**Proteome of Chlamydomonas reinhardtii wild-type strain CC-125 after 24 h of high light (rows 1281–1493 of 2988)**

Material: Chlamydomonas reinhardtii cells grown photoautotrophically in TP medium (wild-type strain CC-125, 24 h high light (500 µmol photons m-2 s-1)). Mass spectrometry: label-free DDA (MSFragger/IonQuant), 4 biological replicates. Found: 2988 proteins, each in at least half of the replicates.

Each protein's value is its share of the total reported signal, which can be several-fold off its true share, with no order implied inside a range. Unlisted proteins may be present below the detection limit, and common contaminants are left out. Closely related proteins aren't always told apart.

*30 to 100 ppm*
symbol,description
AOF8,Flavin-containing amine oxidase___(1 of 2) 1.3.5.5 - 15-cis-phytoene desaturase / Plant-type phytoene desaturase
AP2S2,Sigma2-Adaptin___(1 of 1) K11827 - AP-2 complex subunit sigma-1 (AP2S1)
ARG9,Acetylornithine aminotransferase___(1 of 1) 2.6.1.11 - Acetylornithine transaminase / Succinylornithine aminotransferase
ASK1,Aspartate kinase___(1 of 1) K00928 - aspartate kinase (lysC)
ASP1,Pepsin-type aspartyl protease___(1 of 1) 3.4.23.5 - Cathepsin D
ATPVA2,"Vacuolar ATP synthase subunit A___(1 of 3) K02154 - V-type H+-transporting ATPase subunit a (ATPeV0A, ATP6N)"
ATPVF,"Vacuolar ATP synthase subunit F___(1 of 1) K02151 - V-type H+-transporting ATPase subunit F (ATPeV1F, ATP6S14)"
CAM6,Calmodulin-like protein
CCS5,"Thioredoxin-like protein similar to Arabidopsis HCF164___(1 of 1) PTHR10438:SF272 - THIOREDOXIN-LIKE PROTEIN HCF164, CHLOROPLASTIC"
CDPK8,Calcium/calmodulin-dependent protein kinase___(1 of 1) K04515 - calcium/calmodulin-dependent protein kinase (CaM kinase) II (CAMK2)
CGL105,Long-chain-fatty-acid--CoA ligase
CGL2,putative methyltransferase___(1 of 2) PTHR10108//PTHR10108:SF788 - METHYLTRANSFERASE // SUBFAMILY NOT NAMED
CGL3,Conserved in the Green Lineage___(1 of 1) PTHR36347:SF1 - EXPRESSED PROTEIN
CGL31,Conserved in the Green Lineage___(1 of 1) PTHR12599//PTHR12599:SF8 - PTERIN-4-ALPHA-CARBINOLAMINE DEHYDRATASE // SUBFAMILY NOT NAMED
CGL59,Conserved in the Green Lineage
CHLREDRAFT_190403,Mitochondrial cardiolipin hydrolase
CHLRE_01g003550v5,"(1 of 2) PTHR12231:SF112 - RHODANESE-LIKE DOMAIN-CONTAINING PROTEIN 14, CHLOROPLASTIC"
CHLRE_01g007774v5,(1 of 18) KOG4172 - Predicted E3 ubiquitin ligase
CHLRE_01g007950v5,Cytochrome P450
CHLRE_01g015600v5,(1 of 1) PTHR23346//PTHR23346:SF7 - TRANSLATIONAL ACTIVATOR GCN1-RELATED // TRANSLATIONAL ACTIVATOR GCN1
CHLRE_01g042550v5,(1 of 1) PTHR21573:SF0 - ER MEMBRANE PROTEIN COMPLEX SUBUNIT 1
CHLRE_02g078507v5,(1 of 3) PF13326 - Photosystem II Pbs27 (PSII_Pbs27)
CHLRE_02g079400v5,"(1 of 90) PF00076 - RNA recognition motif. (a.k.a. RRM, RBD, or RNP domain) (RRM_1)"
CHLRE_02g080150v5,unknown protein//
CHLRE_02g085950v5,(1 of 1) PTHR33415//PTHR33415:SF3 - FAMILY NOT NAMED // EMB514
CHLRE_02g086600v5,(1 of 8) PF12680 - SnoaL-like domain (SnoaL_2)
CHLRE_02g095069v5,(1 of 1) PTHR10681//PTHR10681:SF119 - THIOREDOXIN PEROXIDASE // PEROXIREDOXIN DOT5
CHLRE_02g095650v5,(1 of 5) 1.14.13.114 - 6-hydroxynicotinate 3-monooxygenase / HNA-3-monooxygenase
CHLRE_02g101950v5,tRNA (uracil-5)-methyltransferase___(1 of 1) K15332 - tRNA (uracil-5-)-methyltransferase
CHLRE_02g106850v5,Uncharacterized protein
CHLRE_02g142351v5,(1 of 2) K15631 - molybdenum cofactor sulfurtransferase (ABA3)
CHLRE_03g144647v5,unknown protein//
CHLRE_03g144967v5,(1 of 1) K17681 - ATPase family AAA domain-containing protein 3A/B (ATAD3A_B)
CHLRE_03g145647v5,unknown protein//
CHLRE_03g146487v5,"Exportin 1 related protein___(1 of 1) K14290 - exportin-1 (XPO1, CRM1)"
CHLRE_03g167051v5,"(1 of 1) K08681 - 5'-phosphate synthase pdxT subunit (pdxT, pdx2)"
CHLRE_03g167250v5,(1 of 1) PF05673 - Protein of unknown function (DUF815) (DUF815)
CHLRE_03g170450v5,unknown protein//
CHLRE_03g183400v5,(1 of 1) PTHR36770:SF1 - CALCIUM HOMEOSTASIS REGULATOR-RELATED
CHLRE_03g189500v5,(1 of 3) K03574 - 8-oxo-dGTP diphosphatase
CHLRE_03g190281v5,unknown protein//
CHLRE_03g196550v5,"Found in Chlamydomonas, Volvox and Micromonas but not strongly conserved elsewhere___(1 of 5) PF03992 - Antibiotic biosynthesis monooxygenase (ABM)"
CHLRE_03g199759v5,(1 of 1) PTHR10972:SF96 - OXYSTEROL-BINDING PROTEIN
CHLRE_03g202113v5,(1 of 1) 6.3.2.6 - Phosphoribosylaminoimidazolesuccinocarboxamide synthase / SAICARs
CHLRE_03g210513v5,(1 of 2) K05894 - 12-oxophytodienoic acid reductase (OPR)
CHLRE_04g213251v5,(1 of 4) 3.4.11.14 - Cytosol alanyl aminopeptidase / Soluble alanyl aminopeptidase
CHLRE_04g221250v5,(1 of 1) PF11378 - Protein of unknown function (DUF3181) (DUF3181)
CHLRE_05g232600v5,(1 of 37) 3.4.24.38 - Gametolysin / Lysin
CHLRE_05g232752v5,(1 of 1) PF08695 - Cytochrome oxidase complex assembly protein 1 (Coa1)
CHLRE_05g238322v5,(1 of 1) PTHR10055//PTHR10055:SF9 - TRYPTOPHANYL-TRNA SYNTHETASE // PROTEIN OVULE ABORTION 4
CHLRE_05g241650v5,(1 of 1) K01303 - acylaminoacyl-peptidase
CHLRE_06g249750v5,(1 of 1) PF07382//PF13374 - Histone H1-like nucleoprotein HC2 (HC2) // Tetratricopeptide repeat (TPR_10)
CHLRE_06g250450v5,"Sodium:bile acid symporter___(1 of 5) K14347 - solute carrier family 10 (sodium/bile acid cotransporter), member 7 (SLC10A7, P7)"
CHLRE_06g252450v5,(1 of 2) PTHR11702//PTHR11702:SF26 - DEVELOPMENTALLY REGULATED GTP-BINDING PROTEIN-RELATED // DEVELOPMENTALLY-REGULATED GTP-BINDING PROTEIN 2
CHLRE_06g252850v5,unknown protein//
CHLRE_06g259100v5,unknown protein//
CHLRE_06g261500v5,GST N-terminal domain-containing protein
CHLRE_06g261750v5,"putative chloride channel___(1 of 10) PF01062 - Bestrophin, RFP-TM, chloride channel (Bestrophin)"
CHLRE_06g267500v5,(1 of 1) K02735 - 20S proteasome subunit beta 3 (PSMB3)
CHLRE_06g278236v5,Putative ubiquinone / menaquinone biosynthesis methyltransferase___(1 of 1) PTHR10108//PTHR10108:SF871 - METHYLTRANSFERASE // METHYLTRANSFERASE
CHLRE_06g281800v5,(1 of 6) PF09353 - Domain of unknown function (DUF1995) (DUF1995)
CHLRE_06g284550v5,unknown protein//
CHLRE_06g290350v5,unknown protein//
CHLRE_06g296500v5,(1 of 1) PF01753//PF07719 - MYND finger (zf-MYND) // Tetratricopeptide repeat (TPR_2)
CHLRE_06g300550v5,(1 of 14) PF02493 - MORN repeat (MORN)
CHLRE_06g307600v5,"Nucleosome assembly protein___(1 of 1) K11290 - template-activating factor I (SET, TAF1, I2PP2A)"
CHLRE_06g308350v5,"Serine/threonine protein phosphatase 6 homolog, metallophosphoesterase___(1 of 1) K15498 - serine/threonine-protein phosphatase 6 catalytic subunit"
CHLRE_07g330300v5,(1 of 2) K14411 - RNA-binding protein Musashi (MSI)
CHLRE_07g352800v5,(1 of 1) PTHR35460:SF1 - TRANSLATION ELONGATION FACTOR EF-1 ALPHA
CHLRE_08g364700v5,(1 of 2) KOG1457 - RNA binding protein (contains RRM repeats)
CHLRE_08g375200v5,"(1 of 1) K07870 - Ras homolog gene family, member T1 (RHOT1, ARHT1)"
CHLRE_08g382800v5,(1 of 1) PF00036//PF07714//PF13499 - EF hand (EF-hand_1) // Protein tyrosine kinase (Pkinase_Tyr) // EF-hand domain pair (EF-hand_7)
CHLRE_09g387393v5,(1 of 4) K06067 - histone deacetylase 1/2 (HDAC1_2)
CHLRE_09g389430v5,(1 of 1) PTHR11538:SF40 - PHENYLALANINE--TRNA LIGASE ALPHA SUBUNIT
CHLRE_09g401900v5,unknown protein//
CHLRE_09g402100v5,unknown protein//
CHLRE_09g407600v5,Conserved TenA familiy member___(1 of 1) PTHR20858//PTHR20858:SF18 - PHOSPHOMETHYLPYRIMIDINE KINASE // PROTEIN PET18
CHLRE_10g419950v5,(1 of 5) PF00536 - SAM domain (Sterile alpha motif) (SAM_1)
CHLRE_10g430300v5,unknown protein//
CHLRE_10g432900v5,Aldo/keto reductase___(1 of 3) 1.1.1.2
CHLRE_10g436500v5,SurE-like phosphatase/nucleotidase___(1 of 1) PTHR30457:SF0 - 5'/3'-NUCLEOTIDASE SURE
CHLRE_10g454734v5,(1 of 2) K08909 - light-harvesting complex I chlorophyll a/b binding protein 3 (LHCA3)
CHLRE_11g467612v5,(1 of 1) PTHR10108//PTHR10108:SF924 - METHYLTRANSFERASE // SUBFAMILY NOT NAMED
CHLRE_11g467708v5,unknown protein//
CHLRE_11g467755v5,Extended short-chain dehydrogenase___(1 of 3) PTHR15020//PTHR15020:SF11 - FLAVIN REDUCTASE-RELATED // UPF0659 PROTEIN YMR090W
CHLRE_11g468353v5,(1 of 2) PTHR11537//PTHR11537:SF14 - VOLTAGE-GATED POTASSIUM CHANNEL // SUBFAMILY NOT NAMED
CHLRE_11g469150v5,unknown protein//
CHLRE_11g476351v5,unknown protein//
CHLRE_11g478100v5,(1 of 8) PF12680 - SnoaL-like domain (SnoaL_2)
CHLRE_12g483600v5,(1 of 1) PTHR24198//PTHR24198:SF93 - ANKYRIN REPEAT AND PROTEIN KINASE DOMAIN-CONTAINING PROTEIN // SUBFAMILY NOT NAMED
CHLRE_12g492350v5,(1 of 2) PTHR21530 - PHEROMONE SHUTDOWN PROTEIN
CHLRE_12g494100v5,"Pre-mRNA splicing factor___(1 of 1) K12828 - splicing factor 3B subunit 1 (SF3B1, SAP155)"
CHLRE_12g512300v5,(1 of 1) 1.13.11.12//1.13.11.58 - Linoleate 13S-lipoxygenase / Lipoxidase // Linoleate 9S-lipoxygenase / Linoleate 9-lipoxygenase
CHLRE_12g534250v5,unknown protein//
CHLRE_12g534900v5,unknown protein//
CHLRE_12g537050v5,unknown protein//
CHLRE_12g555550v5,(1 of 1) K05768 - gelsolin (GSN)
CHLRE_12g557250v5,(1 of 1) PTHR11216//PTHR11216:SF1 - EH DOMAIN // SUBFAMILY NOT NAMED
CHLRE_13g567800v5,Protein phosphatase 2A regulatory B subunit___(1 of 1) K11584 - serine/threonine-protein phosphatase 2A regulatory subunit B' (PPP2R5)
CHLRE_13g584850v5,(1 of 15) 2.5.1.18 - Glutathione transferase / S-(hydroxyalkyl)glutathione lyase
CHLRE_13g585100v5,(1 of 3) PF00790 - VHS domain (VHS)
CHLRE_14g613800v5,unknown protein//
CHLRE_14g615000v5,"Methionine sulphoxide reductase, possibly a selenoprotein___(1 of 3) K07305 - peptide-methionine (R)-S-oxide reductase (msrB)"
CHLRE_14g626500v5,(1 of 15) PTHR22844 - F-BOX AND WD40 DOMAIN PROTEIN
CHLRE_14g627488v5,"(1 of 1) K02434 - aspartyl-tRNA(Asn)/glutamyl-tRNA(Gln) amidotransferase subunit B (gatB, PET112)"
CHLRE_14g633550v5,Sterol carrier/transfer protein___(1 of 1) 2.3.1.176 - Propanoyl-CoA C-acyltransferase / Sterol carrier protein-X
CHLRE_15g639150v5,"(1 of 1) K17800 - LETM1 and EF-hand domain-containing protein 1, mitochondrial (LETM1, MDM38)"
CHLRE_15g641000v5,(1 of 1) KOG0864 - Ran-binding protein RANBP1 and related RanBD domain proteins
CHLRE_15g641600v5,DUF2237 domain-containing protein
CHLRE_16g650050v5,"(1 of 2) PTHR12231:SF112 - RHODANESE-LIKE DOMAIN-CONTAINING PROTEIN 14, CHLOROPLASTIC"
CHLRE_16g658075v5,(1 of 2) K01515 - ADP-ribose pyrophosphatase (nudF)
CHLRE_16g659900v5,unknown protein//
CHLRE_16g668350v5,(1 of 1) PF07889 - Protein of unknown function (DUF1664) (DUF1664)
CHLRE_16g674950v5,"Putative all-trans-retinol 13,14-reductase___(1 of 3) 5.2.1.13 - Prolycopene isomerase / CRTISO"
CHLRE_16g675958v5,(1 of 2) PTHR10766//PTHR10766:SF49 - TRANSMEMBRANE 9 SUPERFAMILY PROTEIN // SUBFAMILY NOT NAMED
CHLRE_16g676550v5,unknown protein//
CHLRE_16g678213v5,(1 of 1) K01074 - palmitoyl-protein thioesterase (PPT)
CHLRE_16g679600v5,(1 of 1) K11092 - U2 small nuclear ribonucleoprotein A' (SNRPA1)
CHLRE_16g684350v5,Possible 3-hydroxyacid dehydrogenase___(1 of 6) PTHR22981 - 3-HYDROXYISOBUTYRATE DEHYDROGENASE-RELATED
CHLRE_16g685400v5,Uncharacterized protein
CHLRE_16g687182v5,unknown protein//
CHLRE_16g688550v5,Uncharacterized protein
CHLRE_16g689871v5,isoleucine--tRNA ligase
CHLRE_17g702750v5,Short-chain dehydrogenase/reductase___(1 of 1) 1.1.1.102 - 3-dehydrosphinganine reductase / KTS reductase
CHLRE_17g704850v5,"(1 of 1) K00759 - adenine phosphoribosyltransferase (APRT, apt)"
CHLRE_17g715350v5,(1 of 1) K12493 - ADP-ribosylation factor GTPase-activating protein 2/3 (ARFGAP2_3)
CHLRE_17g732250v5,unknown protein//
CHLRE_17g744147v5,"(1 of 1) K12854 - pre-mRNA-splicing helicase BRR2 (SNRNP200, BRR2)"
CNK4,NimA-related protein kinase___(1 of 1) PTHR24361//PTHR24361:SF311 - MITOGEN-ACTIVATED KINASE KINASE KINASE // SUBFAMILY NOT NAMED
COX13,Mitochondrial cytochrome c oxidase 12 kDa subunit
CPL22,Conserved in the Plant Lineage___(1 of 4) PF11891 - Domain of unknown function (DUF3411) (DUF3411)
CPLD52,Conserved in the Plant Lineage and Diatoms___(1 of 1) PTHR10366//PTHR10366:SF389 - NAD DEPENDENT EPIMERASE/DEHYDRATASE // SUBFAMILY NOT NAMED
CUL3,"Ubiquitin ligase SCF complex subunit Cullin___(1 of 1) K03347 - cullin 1 (CUL1, CDC53)"
CYN28,"Peptidyl-prolyl cis-trans isomerase, cyclophilin-type___(1 of 1) PTHR11071//PTHR11071:SF286 - PEPTIDYL-PROLYL CIS-TRANS ISOMERASE // SUBFAMILY NOT NAMED"
CYN40,Cyclophilin___(1 of 2) K05864 - peptidyl-prolyl isomerase D
DLT4,Dynein Light Chain___(1 of 4) PTHR21255 - T-COMPLEX-ASSOCIATED-TESTIS-EXPRESSED 1/ DYNEIN LIGHT CHAIN
DNJ6,DnaJ-like protein___(1 of 1) PF00226//PF14308 - DnaJ domain (DnaJ) // X-domain of DnaJ-containing (DnaJ-X)
EGY1,
EIF5B1,"Eukaryotic initiation factor, eIF-5B___(1 of 1) K03243 - translation initiation factor 5B (EIF5B)"
EIF5B2,Eukaryotic translation initiation factor 5___(1 of 1) K03262 - translation initiation factor 5 (EIF5)
EIF6,Eukaryotic translation initiation factor 6___(1 of 1) K03264 - translation initiation factor 6 (EIF6)
FAD7,"Chloroplast glycerolipid omega-3-fatty acid desaturase___(1 of 1) K10257 - omega-3 fatty acid desaturase (delta-15 desaturase) (FAD8, desB)"
FAP19,"Flagellar Associated Protein 19___(1 of 1) PTHR24353:SF32 - PROTEIN PKG-2, ISOFORM C"
FAP294,Coiled-Coil Flagellar Associated Protein 294___(1 of 5) PF13391 - HNH endonuclease (HNH_2)
FAP36,Flagellar Associated Protein 36___(1 of 1) PTHR21532//PTHR21532:SF0 - PHOSPHODIESTERASE HL // COILED-COIL DOMAIN-CONTAINING PROTEIN 104
FAP67,"Flagellar Associated Protein 67___(1 of 4) K00940 - nucleoside-diphosphate kinase (ndk, NME)"
FKB15-1,"Peptidyl-prolyl cis-trans isomerase, FKBP-type___(1 of 1) PTHR10516//PTHR10516:SF293 - PEPTIDYL-PROLYL CIS-TRANS ISOMERASE // SUBFAMILY NOT NAMED"
FTSY,Chloroplast SRP Receptor___(1 of 1) K03110 - fused signal recognition particle receptor (ftsY)
FZL,Plastid-localized___(1 of 1) PTHR11649//PTHR11649:SF36 - MSS1/TRME-RELATED GTP-BINDING PROTEIN // FZL
GCH2,Putative GTP cyclohydrolase___(1 of 2) 3.5.4.25 - GTP cyclohydrolase II
GOX4,Glyoxal oxidase 4___(1 of 20) PTHR32208:SF21 - F10A5.18
GRX1,"Glutaredoxin, CPYC type___(1 of 2) K03676 - glutaredoxin 3 (grxC, GLRX, GLRX2)"
GSH1,Gamma-glutamylcysteine synthetase___(1 of 1) 6.3.2.2 - Glutamate--cysteine ligase / Gamma-glutamylcysteine synthetase
GSH2,Glutathione synthetase___(1 of 1) 6.3.2.3 - Glutathione synthase / GSH synthetase
GSN1,"Glutamate synthase, NADH-dependent___(1 of 1) 1.4.1.14"
GSR1,Glutathione reductase___(1 of 2) 1.8.1.7 - Glutathione-disulfide reductase / NADPH:oxidized-glutathione oxidoreductase
GST3,
GTR26,Dolichyl-diphosphooligosaccharide-protein glycosyltransferase___(1 of 1) K12670 - oligosaccharyltransferase complex subunit beta (WBP1)
HDA16,Histone deacetylase___(1 of 1) K11644 - paired amphipathic helix protein Sin3a (SIN3A)
HPT2,Hexose/glycerol-3-phosphate transporter___(1 of 2) PTHR11662//PTHR11662:SF272 - SODIUM-DEPENDENT PHOSPHATE TRANSPORTERS // SUBFAMILY NOT NAMED
IFT139,Intraflagellar transport protein 139___(1 of 1) PTHR14699 - STI2 PROTEIN-RELATED
INO1,Myo-inositol-1-phosphate synthase___(1 of 1) 5.5.1.4 - Inositol-3-phosphate synthase / Myo-inositol-1-phosphate synthase
ISA1,"isoamylase, starch debranching enzyme___(1 of 1) PTHR10357:SF169 - ISOAMYLASE 1, CHLOROPLASTIC"
LAL3,La-domain RNA-binding protein___(1 of 1) K18757 - la-related protein 1 (LARP1)
LPA1,"Translation elongation factor EFG/EF2, LepA-related___(1 of 1) K03596 - GTP-binding protein LepA (lepA)"
LYR2,Complex 1 LYR protein domain-containing protein
LZTFL1,Leucine Zipper Transcription Factor Like 1___(1 of 1) K19400 - leucine zipper transcription factor-like protein 1 (LZTFL1)
MGE1,"Mitochondrial GrpE homolog___(1 of 1) PTHR21237//PTHR21237:SF23 - GRPE PROTEIN // GRPE PROTEIN HOMOLOG, MITOCHONDRIAL"
MIA40,mitochondrial intermembrane space protein involved in protein import.___(1 of 1) K17046 - protein DEK (DEK)
MMP29,Matrix metalloproteinase___(1 of 37) 3.4.24.38 - Gametolysin / Lysin
MYG1,"MYG1/GAMM1-like protein___(1 of 1) PTHR11215//PTHR11215:SF1 - METAL DEPENDENT HYDROLASE - RELATED // UPF0160 PROTEIN MYG1, MITOCHONDRIAL"
MYO1,"Myosin heavy chain, class XI___(1 of 1) PTHR13140//PTHR13140:SF304 - MYOSIN // MYOSIN IA HEAVY CHAIN-RELATED"
NRX1,Nucleoredoxin___(1 of 3) K17609 - nucleoredoxin
NUDC1,Nuclear distribution/movement family protein___(1 of 2) KOG2265 - Nuclear distribution protein NUDC
NUOB10,NADH:ubiquinone oxidoreductase 17.8 kDa subunit
NUOB16,NADH:ubiquinone oxidoreductase B16.6 subunit___(1 of 1) K11353 - NADH dehydrogenase (ubiquinone) 1 alpha subcomplex subunit 13 (NDUFA13)
NUOP3,NADH:ubiquinone oxidoreductase 22 kDa subunit
OPR35,OctotricoPeptide Repeat Protein___(1 of 85) PTHR21228 - FAST LEU-RICH DOMAIN-CONTAINING
OPR36,OctotricoPeptide Repeat Protein___(1 of 85) PTHR21228 - FAST LEU-RICH DOMAIN-CONTAINING
PAT1,Phosphate acetyltransferase___(1 of 2) 2.3.1.8 - Phosphate acetyltransferase / Phosphotransacetylase
PBA2,20S proteasome beta subunit A2___(1 of 2) K02738 - 20S proteasome subunit beta 1 (PSMB6)
PCD1,Polyketide cyclase/dehydrase___(1 of 4) PF03364 - Polyketide cyclase / dehydrase and lipid transport (Polyketide_cyc)
PDO2,Protein disulfide oxidoreductase___(1 of 3) PTHR13887 - GLUTATHIONE S-TRANSFERASE KAPPA
PF16,Central pair associated protein___(1 of 2) PTHR23314 - SPERM-ASSOCIATED ANTIGEN 6 ARMADILLO REPEAT-CONTAINING
PFD1,"Prefoldin molecular chaperone, subunit 3___(1 of 1) PTHR12409 - PREFOLDIN SUBUNIT 3"
PFD6,"Prefoldin alpha subunit___(1 of 1) K04798 - prefoldin beta subunit (pfdB, PFDN6)"
PHC68,Pherophorin-chlamydomonas homolog 68___(1 of 4) 3.2.1.4 - Cellulase / Endoglucanase
PIN4,"Peptidyl-prolyl cis-trans isomerase, parvulin-type___(1 of 1) K09578 - peptidyl-prolyl cis-trans isomerase NIMA-interacting 1 (PIN1)"
PPP16,Phosphoprotein phosphatase 2C-related___(1 of 14) KOG0698 - Serine/threonine protein phosphatase
PRP8,"Splicing factor, component of the U5 snRNP and of the spliceosome___(1 of 1) K12856 - pre-mRNA-processing factor 8 (PRPF8, PRP8)"
PWD1,"phosphoglucan water dikinase___(1 of 1) K15535 - phosphoglucan, water dikinase (PWD)"
PYR4,Dihydroorotase dehydrogenase___(1 of 1) 1.3.5.2
RAB20,Small Rab-related GTPase___(1 of 3) K07910 - Ras-related protein Rab-18 (RAB18)
RFS1,Riboflavin synthase___(1 of 1) 2.5.1.9 - Riboflavin synthase
RIR1,Ribonucleoside-diphosphate reductase R1 subunit___(1 of 1) K10807 - ribonucleoside-diphosphate reductase subunit M1 (RRM1)
RNJ1,chloroplast RNase J___(1 of 1) 3.5.2.6 - Beta-lactamase / Penicillinase
ROC104,Rhythm of Chloroplast 104___(1 of 55) 2.7.12.1 - Dual-specificity kinase
rpl20,Large ribosomal subunit protein bL20c
SABC,Chloroplast sulfate transporter___(1 of 1) K02045 - sulfate transport system ATP-binding protein (cysA)
SDH3,"Succinate dehydrogenase subunit b560___(1 of 1) K00236 - succinate dehydrogenase (ubiquinone) cytochrome b560 subunit (SDHC, SDH3)"
SEC13,COP-II coat subunit___(1 of 1) K14004 - protein transport protein SEC13 (SEC13)
SECY1,"Preprotein translocase secY subunit___(1 of 1) PTHR10906//PTHR10906:SF9 - SECY/SEC61-ALPHA FAMILY MEMBER // PREPROTEIN TRANSLOCASE SUBUNIT SCY1, CHLOROPLASTIC"
SHKF1,Shikimate kinase___(1 of 1) 2.7.1.71 - Shikimate kinase
SNAPA1,"Alpha-SNAP, SNARE complex protein___(1 of 1) K15296 - alpha-soluble NSF attachment protein (NAPA, SNAPA, SEC17)"
SRS6,Serine/arginine-rich pre-mRNA splicing factor___(1 of 2) K12900 - FUS-interacting serine-arginine-rich protein 1 (FUSIP1)
SSNA1,Microtubule nucleation factor SSNA1
SUI1B,Translation initiation factor SUI1 family protein___(1 of 1) PTHR12789 - DENSITY-REGULATED PROTEIN HOMOLOG
TATB,
TEF21,Phosphoinositide phosphatase___(1 of 1) PTHR11200:SF170 - PHOSPHOINOSITIDE PHOSPHATASE SAC1
TIF3,"Predicted translation initiation factor 3___(1 of 1) K02520 - translation initiation factor IF-3 (infC, MTIF3)"
TSM2,"Methionyl-tRNA synthetase___(1 of 1) PTHR11946//PTHR11946:SF89 - ISOLEUCYL, LEUCYL, TYROSYL, VALYL AND METHIONYL-TRNA SYNTHETASES // METHIONYL-TRNA SYNTHETASE"
TSU1,"Thiosulfate sulfurtransferase___(1 of 1) K01011 - thiosulfate/3-mercaptopyruvate sulfurtransferase (TST, MPST, sseA)"
UROS1,Uroporphyrinogen-III synthase___(1 of 1) 4.2.1.75 - Uroporphyrinogen-III synthase / Uroporphyrinogen-III cosynthetase